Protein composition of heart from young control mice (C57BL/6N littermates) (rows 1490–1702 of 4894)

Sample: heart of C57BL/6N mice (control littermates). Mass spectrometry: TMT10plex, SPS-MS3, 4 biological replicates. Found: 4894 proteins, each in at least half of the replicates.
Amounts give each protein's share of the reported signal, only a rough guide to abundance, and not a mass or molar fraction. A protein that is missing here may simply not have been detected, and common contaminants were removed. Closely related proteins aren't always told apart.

| rank | gene name | share (ppm) |
| --- | --- | --- |
| 1490 | Akap6 | 88 |
| 1491 | C4b | 88 |
| 1492 | Cuta | 88 |
| 1493 | Kank3 | 88 |
| 1494 | Rtf1 | 88 |
| 1495 | Otud4 | 88 |
| 1496 | Qdpr | 88 |
| 1497 | Nudt21 | 88 |
| 1498 | Pxdn | 88 |
| 1499 | Eif4h | 87 |
| 1500 | Sgca | 87 |
| 1501 | Coq7 | 87 |
| 1502 | Pqbp1 | 87 |
| 1503 | Pds5b | 87 |
| 1504 | Chmp1b1 | 86 |
| 1505 | Dcun1d2 | 86 |
| 1506 | Srp68 | 86 |
| 1507 | Nedd8 | 86 |
| 1508 | Mccc2 | 86 |
| 1509 | Acacb | 86 |
| 1510 | Bpnt1 | 86 |
| 1511 | Nmnat3 | 86 |
| 1512 | Tomm5 | 86 |
| 1513 | Actg1 | 86 |
| 1514 | Coro7 | 86 |
| 1515 | Acot7 | 86 |
| 1516 | Rras2 | 86 |
| 1517 | Git1 | 86 |
| 1518 | Dhx15 | 85 |
| 1519 | Kif13a | 85 |
| 1520 | Lig3 | 85 |
| 1521 | Sh3kbp1 | 85 |
| 1522 | Rhoa | 85 |
| 1523 | Hip1 | 85 |
| 1524 | Hbb-b1 | 85 |
| 1525 | Flot2 | 85 |
| 1526 | Ltbp4 | 85 |
| 1527 | Zc3h4 | 85 |
| 1528 | Lsm4 | 85 |
| 1529 | Mlf1 | 85 |
| 1530 | Sec23ip | 85 |
| 1531 | Mpp1 | 85 |
| 1532 | Pfas | 85 |
| 1533 | Rbm26 | 85 |
| 1534 | Dab2 | 85 |
| 1535 | Pfdn5 | 85 |
| 1536 | Kif3b | 84 |
| 1537 | Nup98 | 84 |
| 1538 | Rprd1b | 84 |
| 1539 | Vwf | 84 |
| 1540 | Spart | 84 |
| 1541 | Yars2 | 84 |
| 1542 | Sugt1 | 84 |
| 1543 | Bag1 | 84 |
| 1544 | Dynlrb1 | 84 |
| 1545 | Aldh1a1 | 83 |
| 1546 | Habp4 | 83 |
| 1547 | Art3 | 83 |
| 1548 | Zc3h11a | 83 |
| 1549 | Chmp3 | 83 |
| 1550 | Poldip3 | 83 |
| 1551 | Foxred1 | 83 |
| 1552 | Phgdh | 83 |
| 1553 | Arfgap1 | 83 |
| 1554 | Kpna4 | 83 |
| 1555 | Lias | 83 |
| 1556 | Timm8a1 | 83 |
| 1557 | Pafah1b1 | 83 |
| 1558 | Abce1 | 83 |
| 1559 | Psmd6 | 82 |
| 1560 | Triobp | 82 |
| 1561 | Mapk1 | 82 |
| 1562 | Apeh | 82 |
| 1563 | Bola1 | 82 |
| 1564 | Fahd2a | 82 |
| 1565 | Capza1 | 82 |
| 1566 | Mrpl50 | 82 |
| 1567 | Oxnad1 | 82 |
| 1568 | Tiprl | 82 |
| 1569 | Uchl5 | 81 |
| 1570 | Ppat | 81 |
| 1571 | Cbx5 | 81 |
| 1572 | Apip | 81 |
| 1573 | Zfr | 81 |
| 1574 | Myl9 | 81 |
| 1575 | Rbm15 | 81 |
| 1576 | Bckdk | 80 |
| 1577 | Ubxn1 | 80 |
| 1578 | Gsk3b | 80 |
| 1579 | Ankrd1 | 80 |
| 1580 | Wdr37 | 80 |
| 1581 | Ecsit | 80 |
| 1582 | Hnrnph2 | 80 |
| 1583 | Rbp1 | 80 |
| 1584 | Serpinb6b | 79 |
| 1585 | Cbr4 | 79 |
| 1586 | Ruvbl1 | 79 |
| 1587 | Uros | 79 |
| 1588 | Rad21 | 79 |
| 1589 | Ptma | 79 |
| 1590 | Tfg | 79 |
| 1591 | Sdhaf2 | 79 |
| 1592 | Dhrs11 | 79 |
| 1593 | Thumpd1 | 79 |
| 1594 | Nup54 | 79 |
| 1595 | Endog | 78 |
| 1596 | Marcks | 78 |
| 1597 | Tollip | 78 |
| 1598 | Git2 | 78 |
| 1599 | H2bu2/H2bc26 | 78 |
| 1600 | Magi3 | 78 |
| 1601 | Gga1 | 78 |
| 1602 | Ddx6 | 78 |
| 1603 | Rrad | 78 |
| 1604 | Nudt2 | 77 |
| 1605 | Cope | 77 |
| 1606 | Arih1 | 77 |
| 1607 | Ppp2ca | 77 |
| 1608 | Celf1 | 77 |
| 1609 | Smc2 | 77 |
| 1610 | Ap2m1 | 77 |
| 1611 | Ago2 | 77 |
| 1612 | Sgcb | 77 |
| 1613 | Mrpl27 | 77 |
| 1614 | Wars2 | 77 |
| 1615 | Ddx42 | 76 |
| 1616 | Timm50 | 76 |
| 1617 | Ndufaf4 | 76 |
| 1618 | Q8C3W1 | 76 |
| 1619 | Chchd2 | 76 |
| 1620 | Nars1 | 76 |
| 1621 | Msra | 76 |
| 1622 | Il16 | 76 |
| 1623 | Homer2 | 76 |
| 1624 | Rac1 | 76 |
| 1625 | Plekho2 | 76 |
| 1626 | Aars2 | 76 |
| 1627 | Apoc3 | 75 |
| 1628 | Smtnl2 | 75 |
| 1629 | Ewsr1 | 75 |
| 1630 | Sephs1 | 75 |
| 1631 | Krt19 | 75 |
| 1632 | Akt1s1 | 75 |
| 1633 | Mrpl51 | 75 |
| 1634 | Mgll | 75 |
| 1635 | Mrpl14 | 75 |
| 1636 | Cops2 | 74 |
| 1637 | Pitpna | 74 |
| 1638 | Baz1b | 74 |
| 1639 | Arhgap18 | 74 |
| 1640 | Ube2o | 74 |
| 1641 | Igfbp7 | 74 |
| 1642 | Mical3 | 74 |
| 1643 | Tomm22 | 74 |
| 1644 | Ccdc12 | 74 |
| 1645 | Ncor2 | 74 |
| 1646 | Guf1 | 74 |
| 1647 | Nup214 | 74 |
| 1648 | Arhgap1 | 73 |
| 1649 | Znf22 | 73 |
| 1650 | Rabep2 | 73 |
| 1651 | Copg1 | 73 |
| 1652 | Ufd1 | 73 |
| 1653 | Sccpdh | 73 |
| 1654 | Ehbp1 | 73 |
| 1655 | Gpd1l | 73 |
| 1656 | Msi2 | 73 |
| 1657 | Trim25 | 73 |
| 1658 | Rbfox2 | 73 |
| 1659 | Mrpl22 | 73 |
| 1660 | Npepl1 | 73 |
| 1661 | Ppcs | 73 |
| 1662 | Rab11a/Rab11b | 73 |
| 1663 | Igf2r | 72 |
| 1664 | Prpf3 | 72 |
| 1665 | Appl1 | 72 |
| 1666 | Tax1bp3 | 72 |
| 1667 | Ptges3 | 72 |
| 1668 | Sirt2 | 72 |
| 1669 | Lypla1 | 72 |
| 1670 | Micall1 | 72 |
| 1671 | Psmd5 | 72 |
| 1672 | Jcad | 72 |
| 1673 | Stau1 | 72 |
| 1674 | Apoc1 | 71 |
| 1675 | Stard7 | 71 |
| 1676 | Pgm5 | 71 |
| 1677 | Nt5c3a | 71 |
| 1678 | Coro1a | 71 |
| 1679 | Map1s | 71 |
| 1680 | Xrn2 | 71 |
| 1681 | Itga5 | 71 |
| 1682 | Coro6 | 71 |
| 1683 | Timm10 | 71 |
| 1684 | Rnmt | 71 |
| 1685 | Dyrk1a | 71 |
| 1686 | Usp14 | 71 |
| 1687 | Sco1 | 71 |
| 1688 | Stub1 | 70 |
| 1689 | Triap1 | 70 |
| 1690 | Mrpl53 | 70 |
| 1691 | Mrpl34 | 70 |
| 1692 | Mtap | 70 |
| 1693 | Pea15 | 70 |
| 1694 | Gns | 70 |
| 1695 | Pfdn4 | 70 |
| 1696 | Exoc7 | 70 |
| 1697 | Adnp | 70 |
| 1698 | Ddb1 | 70 |
| 1699 | Htra2 | 70 |
| 1700 | Afm | 70 |
| 1701 | Tial1 | 70 |
| 1702 | Cd93 | 70 |